TBCD Tubulin-specific chaperone D, Gallus gallus [Q5ZI87]

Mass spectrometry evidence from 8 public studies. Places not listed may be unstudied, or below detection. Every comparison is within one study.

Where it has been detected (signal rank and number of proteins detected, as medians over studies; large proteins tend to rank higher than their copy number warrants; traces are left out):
- brain	rank 840 of 6300 (1 study)
- DT40 cells	rank 810 of 5100 (2 studies, 720 to 900)
- chondrogenic micromass culture	rank 980 of 5900 (1 study)
- embryonic fibroblasts	rank 1500 of 2300 (1 study)
- midbrain	rank 2600 of 5800 (1 study)
- bursa of Fabricius (Gallus gallus with Reticuloendotheliosis virus)	rank 2600 of 5600 (1 study)
- liver	rank 3700 of 5300 (1 study)